VIT_08s0058g01230 – Non-specific lipid-transfer protein, Vitis vinifera

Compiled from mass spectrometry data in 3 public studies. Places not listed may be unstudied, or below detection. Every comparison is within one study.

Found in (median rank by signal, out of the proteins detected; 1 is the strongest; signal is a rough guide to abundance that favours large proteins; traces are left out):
leaf petiole: no. 7 of 3900 (1 study)
leaf petiole (Vitis vinifera with Grapevine red blotch virus): no. 10 of 4000 (1 study)
berry skin: no. 90 of 1000 (1 study)
leaf: no. 710 of 2900 (1 study)
leaf (Vitis vinifera with Grapevine red blotch virus): no. 1100 of 3000 (1 study)

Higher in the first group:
veraison vs pre-veraison, in berry mesocarp of Niagara Rosada grapevine: 6.7x (n=3)
post-veraison vs pre-veraison, in berry mesocarp of Niagara Rosada grapevine: 12x (n=3)
post-veraison vs veraison, in berry mesocarp of Niagara Rosada grapevine: 1.9x (n=3)